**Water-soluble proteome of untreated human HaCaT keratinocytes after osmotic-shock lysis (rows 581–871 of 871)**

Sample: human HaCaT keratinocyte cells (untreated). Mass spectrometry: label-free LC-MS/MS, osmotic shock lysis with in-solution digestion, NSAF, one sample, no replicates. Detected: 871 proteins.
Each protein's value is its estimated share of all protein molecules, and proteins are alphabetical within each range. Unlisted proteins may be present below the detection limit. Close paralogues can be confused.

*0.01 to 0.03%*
{"gene_name": "A0A087WTB8", "name": "Ubiquitin carboxyl-terminal hydrolase (A0A087WTB8_HUMAN)"}
{"gene_name": "A0A087WTS8", "name": "Heat shock 70 kDa protein 4 (A0A087WTS8_HUMAN)"}
{"gene_name": "A0A087WVV2", "name": "Ribosome-binding protein 1 (A0A087WVV2_HUMAN)"}
{"gene_name": "A0A087WYC1", "name": "Heat shock 70 kDa protein 4 (A0A087WYC1_HUMAN)"}
{"gene_name": "A0A0C4DFM8", "name": "Myosin-14 (A0A0C4DFM8_HUMAN)"}
{"gene_name": "A0A0J9YVP6", "name": "60 kDa poly(U)-binding-splicing factor (Fragment) (A0A0J9YVP6_HUMAN)"}
{"gene_name": "A0A1W2PPZ5", "name": "Transcription elongation factor (A0A1W2PPZ5_HUMAN)"}
{"gene_name": "AASDHPPT", "name": "L-aminoadipate-semialdehyde dehydrogenase-phosphopantetheinyl transferase"}
{"gene_name": "ABCF2", "name": "ATP-binding cassette sub-family F member 2 (Fragment) (C9JHK9_HUMAN)"}
{"gene_name": "ACADVL", "name": "Very long-chain specific acyl-CoA dehydrogenase, mitochondrial"}
{"gene_name": "ACO2", "name": "Aconitate hydratase, mitochondrial (A0A7I2V3F1_HUMAN)"}
{"gene_name": "ACTN2", "name": "Alpha-actinin-2 (Fragment) (A0A494C1A0_HUMAN)"}
{"gene_name": "ACTN3", "name": "Alpha-actinin-3 (A0A087WSZ2_HUMAN)"}
{"gene_name": "AIMP1", "name": "Aminoacyl tRNA synthase complex-interacting multifunctional protein 1 (A0A5F9ZHC5_HUMAN)"}
{"gene_name": "ALYREF", "name": "THO complex subunit 4 (E9PB61_HUMAN)"}
{"gene_name": "APEX1", "name": "DNA-(apurinic or apyrimidinic site) endonuclease (Fragment) (G3V3M6_HUMAN)"}
{"gene_name": "ARCN1", "name": "Coatomer subunit delta (B0YIW6_HUMAN)"}
{"gene_name": "ARPC1B", "name": "Actin-related protein 2/3 complex subunit 1B"}
{"gene_name": "ATP1A2", "name": "Sodium/potassium-transporting ATPase subunit alpha (B1AKY9_HUMAN)"}
{"gene_name": "BAG3", "name": "BAG family molecular chaperone regulator 3"}
{"gene_name": "BASP1", "name": "Brain acid soluble protein 1"}
{"gene_name": "BZW1", "name": "Basic leucine zipper and W2 domain-containing protein 1 (Fragment) (C9IZ80_HUMAN)"}
{"gene_name": "C9JIZ6", "name": "Prosaposin (C9JIZ6_HUMAN)"}
{"gene_name": "CANX", "name": "Calnexin (A0A7P0T937_HUMAN)"}
{"gene_name": "CAST", "name": "Calpain inhibitor (A0A0C4DGB5_HUMAN)"}
{"gene_name": "CAT", "name": "Catalase"}
{"gene_name": "CCT4", "name": "T-complex protein 1 subunit delta"}
{"gene_name": "CCT6A", "name": "T-complex protein 1 subunit zeta"}
{"gene_name": "CDC37", "name": "Hsp90 co-chaperone Cdc37 (Fragment) (K7EKQ2_HUMAN)"}
{"gene_name": "CLIC4", "name": "Chloride intracellular channel protein 4"}
{"gene_name": "CLTC", "name": "Clathrin heavy chain (A0A087WVQ6_HUMAN)"}
{"gene_name": "CNDP2", "name": "Cytosolic non-specific dipeptidase"}
{"gene_name": "CNN2", "name": "Calponin (Fragment) (A0A087X271_HUMAN)"}
{"gene_name": "CORO1B", "name": "Coronin (A0A087WW53_HUMAN)"}
{"gene_name": "CORO1C", "name": "Coronin (B4E3S0_HUMAN)"}
{"gene_name": "CROCC", "name": "Rootletin (Fragment) (B1AKD8_HUMAN)"}
{"gene_name": "CSE1L", "name": "Exportin-2"}
{"gene_name": "CTNNB1", "name": "Catenin beta-1 (A0A2R8Y543_HUMAN)"}
{"gene_name": "CTSB", "name": "Cathepsin B (A0A7I2V2J1_HUMAN)"}
{"gene_name": "DBNL", "name": "Drebrin-like protein (Fragment) (H0Y5J4_HUMAN)"}
{"gene_name": "DDOST", "name": "Dolichyl-diphosphooligosaccharide--protein glycosyltransferase 48 kDa subunit (A0A0C4DGS1_HUMAN)"}
{"gene_name": "DDX21", "name": "Nucleolar RNA helicase 2"}
{"gene_name": "DDX3X", "name": "RNA helicase (A0A0D9SF53_HUMAN)"}
{"gene_name": "DEK", "name": "Protein DEK (A0A494C028_HUMAN)"}
{"gene_name": "DES", "name": "Desmin"}
{"gene_name": "DHX9", "name": "ATP-dependent RNA helicase A"}
{"gene_name": "DLD", "name": "Dihydrolipoyl dehydrogenase (E9PEX6_HUMAN)"}
{"gene_name": "DNAJA1", "name": "DnaJ homolog subfamily A member 1"}
{"gene_name": "DNAJC7", "name": "DnaJ homolog subfamily C member 7 (A0A6I8PIK4_HUMAN)"}
{"gene_name": "DSG2", "name": "Desmoglein-2"}
{"gene_name": "DSG3", "name": "Desmoglein-3"}
{"gene_name": "DSP", "name": "Desmoplakin"}
{"gene_name": "E9PKG0", "name": "Plectin (Fragment) (E9PKG0_HUMAN)"}
{"gene_name": "ECHS1", "name": "Enoyl-CoA hydratase, mitochondrial"}
{"gene_name": "EFTUD2", "name": "116 kDa U5 small nuclear ribonucleoprotein component"}
{"gene_name": "EGFR", "name": "Epidermal growth factor receptor (Fragment) (C9JYS6_HUMAN)"}
{"gene_name": "EHD1", "name": "EH domain-containing protein 1 (A0A024R571_HUMAN)"}
{"gene_name": "EHD4", "name": "EH domain-containing protein 4"}
{"gene_name": "EIF2S3", "name": "Eukaryotic translation initiation factor 2 subunit 3"}
{"gene_name": "EIF3A", "name": "Eukaryotic translation initiation factor 3 subunit A"}
{"gene_name": "EIF3B", "name": "Eukaryotic translation initiation factor 3 subunit B"}
{"gene_name": "EIF3I", "name": "Eukaryotic translation initiation factor 3 subunit I (A0A7I2V3U3_HUMAN)"}
{"gene_name": "EIF4G1", "name": "Eukaryotic translation initiation factor 4 gamma 1 (A0A7I2Y1C3_HUMAN)"}
{"gene_name": "EIF5", "name": "Eukaryotic translation initiation factor 5"}
{"gene_name": "EPB41L1", "name": "Band 4.1-like protein 1 (A0A0C4DH22_HUMAN)"}
{"gene_name": "EPRS1", "name": "Bifunctional glutamate/proline--tRNA ligase"}
{"gene_name": "ERO1A", "name": "ERO1-like protein alpha (G3V3E6_HUMAN)"}
{"gene_name": "ERP44", "name": "Endoplasmic reticulum resident protein 44"}
{"gene_name": "ETFB", "name": "Electron transfer flavoprotein subunit beta"}
{"gene_name": "EXOSC6", "name": "Exosome complex component MTR3"}
{"gene_name": "FARSA", "name": "Phenylalanine--tRNA ligase alpha subunit (K7ER00_HUMAN)"}
{"gene_name": "FASN", "name": "Fatty acid synthase (A0A0U1RQF0_HUMAN)"}
{"gene_name": "FBL", "name": "rRNA 2'-O-methyltransferase fibrillarin"}
{"gene_name": "FH", "name": "Fumarate hydratase, mitochondrial (A0A804HI24_HUMAN)"}
{"gene_name": "FKBP3", "name": "Peptidyl-prolyl cis-trans isomerase FKBP3"}
{"gene_name": "FKBP4", "name": "Peptidyl-prolyl cis-trans isomerase FKBP4"}
{"gene_name": "FUBP3", "name": "Far upstream element-binding protein 3"}
{"gene_name": "GARS1", "name": "Diadenosine tetraphosphate synthetase (A0A6Q8PGA8_HUMAN)"}
{"gene_name": "GOT1", "name": "Aspartate aminotransferase, cytoplasmic"}
{"gene_name": "GOT2", "name": "Aspartate aminotransferase, mitochondrial"}
{"gene_name": "GSN", "name": "Actin-depolymerizing factor (A0A0A0MS51_HUMAN)"}
{"gene_name": "GSPT1", "name": "Eukaryotic peptide chain release factor GTP-binding subunit ERF3A (Fragment) (H3BR35_HUMAN)"}
{"gene_name": "HADHA", "name": "Enoyl-CoA hydratase (A0A2R8Y4F5_HUMAN)"}
{"gene_name": "HADHB", "name": "Trifunctional enzyme subunit beta, mitochondrial (B5MD38_HUMAN)"}
{"gene_name": "HLA-C", "name": "HLA class I histocompatibility antigen, C alpha chain"}
{"gene_name": "HNRNPA0", "name": "Heterogeneous nuclear ribonucleoprotein A0"}
{"gene_name": "HNRNPH3", "name": "Heterogeneous nuclear ribonucleoprotein H3"}
{"gene_name": "HSD17B10", "name": "3-hydroxyacyl-CoA dehydrogenase type-2"}
{"gene_name": "IGF2BP2", "name": "Insulin-like growth factor 2 mRNA-binding protein 2 (F8W930_HUMAN)"}
{"gene_name": "IMPDH2", "name": "Inosine-5'-monophosphate dehydrogenase (A0A7I2V2T3_HUMAN)"}
{"gene_name": "IQGAP1", "name": "Ras GTPase-activating-like protein IQGAP1 (A0A0J9YXZ5_HUMAN)"}
{"gene_name": "IRAG2", "name": "Inositol 1,4,5-triphosphate receptor-associated 2 (A0A1B0GU45_HUMAN)"}
{"gene_name": "IRF6", "name": "Interferon regulatory factor 6"}
{"gene_name": "ITGB4", "name": "Integrin beta-4"}
{"gene_name": "KATNAL2", "name": "Katanin p60 ATPase-containing subunit A-like 2"}
{"gene_name": "KHDRBS2", "name": "KH domain-containing, RNA-binding, signal transduction-associated protein 2 (A0A6Q8PGH5_HUMAN)"}
{"gene_name": "KRT20", "name": "Keratin, type I cytoskeletal 20"}
{"gene_name": "KRT222", "name": "Keratin-like protein KRT222"}
{"gene_name": "KRT28", "name": "Keratin, type I cytoskeletal 28"}
{"gene_name": "KRT74", "name": "Keratin, type II cytoskeletal 74 (F8W1S1_HUMAN)"}
{"gene_name": "KRT84", "name": "Keratin, type II cuticular Hb4"}
{"gene_name": "LAMP1", "name": "Lysosome-associated membrane glycoprotein 1"}
{"gene_name": "LGALS7", "name": "Galectin-7"}
{"gene_name": "LRRFIP1", "name": "Leucine-rich repeat flightless-interacting protein 1"}
{"gene_name": "MAPRE1", "name": "Microtubule-associated protein RP/EB family member 1"}
{"gene_name": "MAT2A", "name": "S-adenosylmethionine synthase isoform type-2"}
{"gene_name": "MCM7", "name": "DNA replication licensing factor MCM7"}
{"gene_name": "MISP", "name": "Mitotic interactor and substrate of PLK1"}
{"gene_name": "MVP", "name": "Major vault protein (Fragment) (H3BNF2_HUMAN)"}
{"gene_name": "MYH10", "name": "Myosin-10"}
{"gene_name": "MYH11", "name": "Myosin-11"}
{"gene_name": "MYH14", "name": "Myosin-14"}
{"gene_name": "MYOF", "name": "Myoferlin"}
{"gene_name": "NAMPT", "name": "Nicotinamide phosphoribosyltransferase (A0A0C4DFS8_HUMAN)"}
{"gene_name": "NANS", "name": "N-acetylneuraminate-9-phosphate synthase"}
{"gene_name": "NDUFS3", "name": "NADH dehydrogenase [ubiquinone] iron-sulfur protein 3, mitochondrial"}
{"gene_name": "NHERF1", "name": "Na(+)/H(+) exchange regulatory cofactor NHE-RF1"}
{"gene_name": "NIT2", "name": "Omega-amidase NIT2"}
{"gene_name": "NOP2", "name": "28S rRNA (cytosine(4447)-C(5))-methyltransferase"}
{"gene_name": "NT5DC1", "name": "5'-nucleotidase domain-containing protein 1"}
{"gene_name": "NUMA1", "name": "Nuclear mitotic apparatus protein 1 (Fragment) (H0YFY6_HUMAN)"}
{"gene_name": "NUP93", "name": "93 kDa nucleoporin (Fragment) (H3BM93_HUMAN)"}
{"gene_name": "OAT", "name": "Ornithine aminotransferase, mitochondrial"}
{"gene_name": "OLA1", "name": "Obg-like ATPase 1 (Fragment) (C9JTK6_HUMAN)"}
{"gene_name": "OSTF1", "name": "Osteoclast-stimulating factor 1"}
{"gene_name": "PABPC1", "name": "Polyadenylate-binding protein (A0A087WTT1_HUMAN)"}
{"gene_name": "PARP1", "name": "Poly [ADP-ribose] polymerase"}
{"gene_name": "PCK2", "name": "Phosphoenolpyruvate carboxykinase (GTP) (H0YM31_HUMAN)"}
{"gene_name": "PEX1", "name": "Peroxin-1 (A0A0C4DG33_HUMAN)"}
{"gene_name": "PLEC", "name": "Plectin"}
{"gene_name": "PML", "name": "Protein PML (H3BT57_HUMAN)"}
{"gene_name": "PPM1G", "name": "Protein phosphatase 1G"}
{"gene_name": "PPP1CA", "name": "Serine/threonine-protein phosphatase (E9PMD7_HUMAN)"}
{"gene_name": "PPP2R1A", "name": "Serine/threonine-protein phosphatase 2A 65 kDa regulatory subunit A alpha isoform (Fragment) (C9J9C1_HUMAN)"}
{"gene_name": "PSMB5", "name": "Proteasome subunit beta type-5"}
{"gene_name": "PSMC2", "name": "26S proteasome AAA-ATPase subunit RPT1 (C9JX88_HUMAN)"}
{"gene_name": "PSMC3", "name": "26S proteasome regulatory subunit 6A (Fragment) (E9PKD5_HUMAN)"}
{"gene_name": "PSMD14", "name": "26S proteasome non-ATPase regulatory subunit 14"}
{"gene_name": "PSMD6", "name": "26S proteasome non-ATPase regulatory subunit 6 (Fragment) (C9J7B7_HUMAN)"}
{"gene_name": "PTBP3", "name": "Polypyrimidine tract-binding protein 3"}
{"gene_name": "PURB", "name": "Transcriptional regulator protein Pur-beta"}
{"gene_name": "PYGB", "name": "Glycogen phosphorylase, brain form"}
{"gene_name": "Q8IWY7", "name": "Tau-tubulin kinase (Q8IWY7_HUMAN)"}
{"gene_name": "RAB21", "name": "Ras-related protein Rab-21"}
{"gene_name": "RAB41", "name": "Ras-related protein Rab-41"}
{"gene_name": "RALA", "name": "Small monomeric GTPase (Fragment) (H7C3P7_HUMAN)"}
{"gene_name": "RARS1", "name": "Arginine--tRNA ligase, cytoplasmic (E5RH09_HUMAN)"}
{"gene_name": "RCC2", "name": "Protein RCC2"}
{"gene_name": "RHOG", "name": "Rho-related GTP-binding protein RhoG"}
{"gene_name": "RPA1", "name": "Replication protein A 70 kDa DNA-binding subunit"}
{"gene_name": "RPS10", "name": "Small ribosomal subunit protein eS10"}
{"gene_name": "RPUSD2", "name": "Pseudouridylate synthase RPUSD2"}
{"gene_name": "RRAS2", "name": "Ras-related protein R-Ras2 (Fragment) (E9PK85_HUMAN)"}
{"gene_name": "RRBP1", "name": "Ribosome-binding protein 1 (A0A087WU26_HUMAN)"}
{"gene_name": "RSL1D1", "name": "Ribosomal L1 domain-containing protein 1 (Fragment) (J3QSV6_HUMAN)"}
{"gene_name": "RTCB", "name": "RNA-splicing ligase RtcB homolog"}
{"gene_name": "RUVBL1", "name": "RuvB-like 1"}
{"gene_name": "RUVBL2", "name": "RuvB-like 2"}
{"gene_name": "SF1", "name": "Splicing factor 1 (A0A7P0T9U7_HUMAN)"}
{"gene_name": "SF3A1", "name": "Splicing factor 3A subunit 1 (Fragment) (H7C1L2_HUMAN)"}
{"gene_name": "SF3A2", "name": "Splicing factor 3A subunit 2"}
{"gene_name": "SF3B1", "name": "Splicing factor 3B subunit 1"}
{"gene_name": "SF3B2", "name": "Splicing factor 3B subunit 2 (E9PPJ0_HUMAN)"}
{"gene_name": "SMC2", "name": "Structural maintenance of chromosomes protein 2"}
{"gene_name": "SMC4", "name": "Structural maintenance of chromosomes protein (E9PD53_HUMAN)"}
{"gene_name": "SND1", "name": "Staphylococcal nuclease domain-containing protein 1"}
{"gene_name": "SORD", "name": "L-iditol 2-dehydrogenase (A0A6I8PIS1_HUMAN)"}
{"gene_name": "SPIN1", "name": "Spindlin-1"}
{"gene_name": "SSB", "name": "Lupus La protein"}
{"gene_name": "SUCLG1", "name": "Succinate--CoA ligase"}
{"gene_name": "SUGT1", "name": "Protein SGT1 homolog"}
{"gene_name": "TARDBP", "name": "TAR DNA-binding protein 43 (Fragment) (A0A087WX29_HUMAN)"}
{"gene_name": "TARS1", "name": "Threonine--tRNA ligase 1, cytoplasmic"}
{"gene_name": "TCP1", "name": "T-complex protein 1 subunit alpha (E7EQR6_HUMAN)"}
{"gene_name": "TFAM", "name": "Transcription factor A, mitochondrial (Fragment) (H7BYN3_HUMAN)"}
{"gene_name": "TNFAIP2", "name": "Tumor necrosis factor alpha-induced protein 2"}
{"gene_name": "TOMM70", "name": "Mitochondrial import receptor subunit TOM70"}
{"gene_name": "TOP1", "name": "DNA topoisomerase 1"}
{"gene_name": "TRAP1", "name": "Heat shock protein 75 kDa, mitochondrial"}
{"gene_name": "VCL", "name": "Vinculin"}
{"gene_name": "VIM", "name": "Vimentin (B0YJC4_HUMAN)"}
{"gene_name": "VPS26A", "name": "Vacuolar protein sorting-associated protein 26A"}
{"gene_name": "VSNL1", "name": "Visinin-like protein 1"}
{"gene_name": "WDR1", "name": "WD repeat-containing protein 1 (Fragment) (D6RD66_HUMAN)"}

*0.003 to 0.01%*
{"symbol": "A0A087WUZ3", "name": "Spectrin beta chain (A0A087WUZ3_HUMAN)"}
{"symbol": "A0A087WY61", "name": "Nuclear mitotic apparatus protein 1 (A0A087WY61_HUMAN)"}
{"symbol": "A0A0D9SFS3", "name": "Oxoglutarate dehydrogenase (succinyl-transferring) (A0A0D9SFS3_HUMAN)"}
{"symbol": "A0A0G2JH68", "name": "Protein diaphanous homolog 1 (A0A0G2JH68_HUMAN)"}
{"symbol": "AARS1", "name": "Alanine--tRNA ligase (A0A6Q8PF33_HUMAN)"}
{"symbol": "ACLY", "name": "ATP-citrate synthase"}
{"symbol": "ADAR", "name": "Double-stranded RNA-specific adenosine deaminase (Fragment) (A0A3B3IRQ9_HUMAN)"}
{"symbol": "AHCYL2", "name": "Adenosylhomocysteinase 3 (Fragment) (H0Y8B3_HUMAN)"}
{"symbol": "ATP2A2", "name": "P-type Ca(2+) transporter (Fragment) (H7C5W9_HUMAN)"}
{"symbol": "BICD2", "name": "Protein bicaudal D homolog 2"}
{"symbol": "CAND1", "name": "Cullin-associated NEDD8-dissociated protein 1"}
{"symbol": "CAPN2", "name": "Calpain-2 catalytic subunit"}
{"symbol": "CCDC6", "name": "Coiled-coil domain-containing protein 6"}
{"symbol": "CCT7", "name": "T-complex protein 1 subunit eta"}
{"symbol": "COPB2", "name": "Coatomer subunit beta' (A0A7I2V258_HUMAN)"}
{"symbol": "CPT1A", "name": "Carnitine O-palmitoyltransferase 1, liver isoform"}
{"symbol": "CSDE1", "name": "Cold shock domain-containing protein E1 (E9PLT0_HUMAN)"}
{"symbol": "DDB1", "name": "DNA damage-binding protein 1 (A0A7P0T870_HUMAN)"}
{"symbol": "DDX6", "name": "Probable ATP-dependent RNA helicase DDX6"}
{"symbol": "DHX15", "name": "ATP-dependent RNA helicase DHX15"}
{"symbol": "E9PFD7", "name": "Receptor protein-tyrosine kinase (E9PFD7_HUMAN)"}
{"symbol": "EIF2A", "name": "Eukaryotic translation initiation factor 2A (F8WAE5_HUMAN)"}
{"symbol": "EIF4G2", "name": "Eukaryotic translation initiation factor 4 gamma 2 (Fragment) (D3DQV9_HUMAN)"}
{"symbol": "EIF4G3", "name": "Eukaryotic translation initiation factor 4 gamma 3 (A0A0A0MSA7_HUMAN)"}
{"symbol": "FAM120A", "name": "Constitutive coactivator of PPAR-gamma-like protein 1 (Fragment) (A0A0C4DH52_HUMAN)"}
{"symbol": "FAM83H", "name": "Protein FAM83H (A0A494C1T9_HUMAN)"}
{"symbol": "FARSB", "name": "Phenylalanine--tRNA ligase beta subunit"}
{"symbol": "GLRX3", "name": "Glutaredoxin-3"}
{"symbol": "GOLGA2", "name": "Golgin subfamily A member 2 (A0A1W2PQY5_HUMAN)"}
{"symbol": "HK1", "name": "Hexokinase-1"}
{"symbol": "HNRNPUL2", "name": "Heterogeneous nuclear ribonucleoprotein U-like protein 2"}
{"symbol": "HSPH1", "name": "Heat shock protein 105 kDa (A0A0A0MSM0_HUMAN)"}
{"symbol": "HYOU1", "name": "Hypoxia up-regulated protein 1 (A0A494C039_HUMAN)"}
{"symbol": "IARS1", "name": "Isoleucyl-tRNA synthetase (A0A0A0MSX9_HUMAN)"}
{"symbol": "IMMT", "name": "MICOS complex subunit MIC60 (B9A067_HUMAN)"}
{"symbol": "ITGA6", "name": "Integrin alpha-6"}
{"symbol": "KIF5B", "name": "Kinesin-1 heavy chain"}
{"symbol": "KRT25", "name": "Keratin, type I cytoskeletal 25"}
{"symbol": "KTN1", "name": "Kinectin"}
{"symbol": "LRPPRC", "name": "Leucine-rich PPR motif-containing protein, mitochondrial (A0A804HJZ1_HUMAN)"}
{"symbol": "LTA4H", "name": "Leukotriene A-4 hydrolase"}
{"symbol": "MAP4", "name": "Microtubule-associated protein (A0A804HKE7_HUMAN)"}
{"symbol": "MATR3", "name": "Matrin-3 (A0A0R4J2E8_HUMAN)"}
{"symbol": "MCM2", "name": "DNA replication licensing factor MCM2 (Fragment) (H0Y8E6_HUMAN)"}
{"symbol": "MCM3", "name": "DNA replication licensing factor MCM3 (A0A499FHX9_HUMAN)"}
{"symbol": "MCM6", "name": "DNA replication licensing factor MCM6"}
{"symbol": "MKI67", "name": "Proliferation marker protein Ki-67"}
{"symbol": "MYO1C", "name": "Unconventional myosin-Ic (F5H6E2_HUMAN)"}
{"symbol": "NCOA5", "name": "Nuclear receptor coactivator 5"}
{"symbol": "NDUFS1", "name": "NADH-ubiquinone oxidoreductase 75 kDa subunit, mitochondrial (B4DJ81_HUMAN)"}
{"symbol": "NEFH", "name": "Neurofilament heavy polypeptide"}
{"symbol": "NIBAN2", "name": "Protein Niban 2"}
{"symbol": "NOP56", "name": "Nucleolar protein 56"}
{"symbol": "NPEPPS", "name": "Aminopeptidase (A0A7I2V389_HUMAN)"}
{"symbol": "PABPC4", "name": "Polyadenylate-binding protein (A0A7I2V4L7_HUMAN)"}
{"symbol": "PACSIN3", "name": "Protein kinase C and casein kinase substrate in neurons protein 3 (Fragment) (A0A0C4DGG1_HUMAN)"}
{"symbol": "PDCD6IP", "name": "Programmed cell death 6-interacting protein"}
{"symbol": "PEDS1-UBE2V1", "name": "HCG2044781"}
{"symbol": "PFKP", "name": "ATP-dependent 6-phosphofructokinase (A0A7I2V3Z0_HUMAN)"}
{"symbol": "PRPF6", "name": "Pre-mRNA-processing factor 6"}
{"symbol": "PSMC1", "name": "26S proteasome regulatory subunit 4"}
{"symbol": "PSMD2", "name": "26S proteasome non-ATPase regulatory subunit 2"}
{"symbol": "RASEF", "name": "Ras and EF-hand domain-containing protein"}
{"symbol": "RBM14", "name": "RNA-binding protein 14"}
{"symbol": "RNPEP", "name": "Aminopeptidase B (A6NKB8_HUMAN)"}
{"symbol": "SF3B3", "name": "Splicing factor 3B subunit 3"}
{"symbol": "SPTAN1", "name": "Spectrin alpha chain, non-erythrocytic 1 (A0A0D9SF54_HUMAN)"}
{"symbol": "SRPRA", "name": "Signal recognition particle receptor subunit alpha"}
{"symbol": "THRAP3", "name": "Thyroid hormone receptor-associated protein 3 (A0A3B3ITZ9_HUMAN)"}
{"symbol": "TJP2", "name": "Tight junction protein ZO-2 (A0A1B0GTW1_HUMAN)"}
{"symbol": "TNKS1BP1", "name": "182 kDa tankyrase-1-binding protein (Fragment) (A0A2R8Y5C4_HUMAN)"}
{"symbol": "TPR", "name": "Nucleoprotein TPR"}
{"symbol": "TXNDC5", "name": "Thioredoxin domain-containing protein 5"}
{"symbol": "UBAP2L", "name": "Ubiquitin-associated protein 2-like (F8W726_HUMAN)"}
{"symbol": "UTP18", "name": "U3 small nucleolar RNA-associated protein 18 homolog"}

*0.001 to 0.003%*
{"gene": "ALMS1", "description": "Alstrom syndrome protein 1 (A0A087WTU9_HUMAN)"}
{"gene": "E7EWC2", "description": "Ras GTPase-activating-like protein IQGAP2 (Fragment) (E7EWC2_HUMAN)"}
{"gene": "ECPAS", "description": "Proteasome adapter and scaffold protein ECM29"}
{"gene": "EPPK1", "description": "Epiplakin (A0A075B730_HUMAN)"}
{"gene": "EVPL", "description": "Envoplakin (K7EKI0_HUMAN)"}
{"gene": "FER1L5", "description": "Fer-1-like protein 5"}
{"gene": "FLNC", "description": "Filamin-C"}
{"gene": "HDLBP", "description": "High density lipoprotein binding protein (Vigilin), isoform CRA_a (A0A024R4E5_HUMAN)"}
{"gene": "IQGAP2", "description": "Ras GTPase-activating-like protein IQGAP2 (Fragment) (D6R939_HUMAN)"}
{"gene": "IQGAP3", "description": "Ras GTPase-activating-like protein IQGAP3 (F2Z2E2_HUMAN)"}
{"gene": "KRT72", "description": "Keratin, type II cytoskeletal 72"}
{"gene": "MICAL2", "description": "[F-actin]-monooxygenase MICAL2"}
{"gene": "MYH1", "description": "Myosin-1"}
{"gene": "MYH13", "description": "Myosin-13"}
{"gene": "MYH3", "description": "Myosin-3"}
{"gene": "MYH6", "description": "Myosin-6"}
{"gene": "MYH7B", "description": "Myosin-7B"}
{"gene": "PRKDC", "description": "DNA-dependent protein kinase catalytic subunit"}
{"gene": "PRPF8", "description": "Pre-mRNA-processing-splicing factor 8"}
{"gene": "RANBP2", "description": "E3 SUMO-protein ligase RanBP2"}
{"gene": "SLK", "description": "STE20-like serine/threonine-protein kinase"}
{"gene": "SMC3", "description": "Structural maintenance of chromosomes protein 3"}
{"gene": "SPNB4", "description": "Spectrin beta chain (C9JY79_HUMAN)"}
{"gene": "SRRM2", "description": "Serine/arginine repetitive matrix protein 2"}
{"gene": "TJP1", "description": "Tight junction protein 1 (Zona occludens 1), isoform CRA_a (A0A087X0K9_HUMAN)"}
{"gene": "TLN1", "description": "Talin-1"}
{"gene": "TOP2A", "description": "DNA topoisomerase 2-alpha"}

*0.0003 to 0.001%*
{"symbol": "MYH4", "protein": "Myosin-4"}
{"symbol": "MYH8", "protein": "Myosin-8"}
{"symbol": "SACS", "protein": "Sacsin (A0A804HIQ1_HUMAN)"}
{"symbol": "UBR4", "protein": "E3 ubiquitin-protein ligase UBR4"}

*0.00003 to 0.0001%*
{"symbol": "AHNAK2", "name": "Protein AHNAK2"}